Antibiotic cocktail versus plain drinking water: serum GC-MS metabolites in air-exposed male C57BL/6J mice

Male C57BL/6J mice drank water with ampicillin, neomycin, metronidazole and vancomycin, or plain water, for two weeks. Both groups then breathed ambient air for three hours, and serum was sampled 24 hours later. This broad-spectrum cocktail removes most gut bacteria, so the comparison shows how microbial depletion alters circulating metabolites.

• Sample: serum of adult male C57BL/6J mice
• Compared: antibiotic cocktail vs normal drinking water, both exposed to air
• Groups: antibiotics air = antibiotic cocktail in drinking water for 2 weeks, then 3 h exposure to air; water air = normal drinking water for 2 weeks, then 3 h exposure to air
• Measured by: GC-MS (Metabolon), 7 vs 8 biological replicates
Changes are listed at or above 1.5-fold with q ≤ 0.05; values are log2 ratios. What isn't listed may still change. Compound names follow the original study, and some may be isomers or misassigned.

Of 28 compounds compared, 1 was higher and 3 lower in “antibiotics air” than in “water air”.

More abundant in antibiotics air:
metabolite	log2 fold change	same direction in	q
alpha-Tocopherol	+0.7	7/7	0.003

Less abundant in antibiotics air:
name	log2 fold change	same direction in	q
Ascorbic acid	-2.1	6/6	0.005
DG 16:0_16:0	-1.2	6/6	0.02
beta-Sitosterol	-0.9	7/7	0.003

Ascorbic acid falls about 4-fold while alpha-tocopherol rises, so the two main circulating antioxidant vitamins move in opposite directions. The plant sterol beta-sitosterol, which comes from chow, is lower. Antibiotic-laced water can reduce drinking and food intake, so some of these differences may reflect diet rather than the loss of bacteria alone.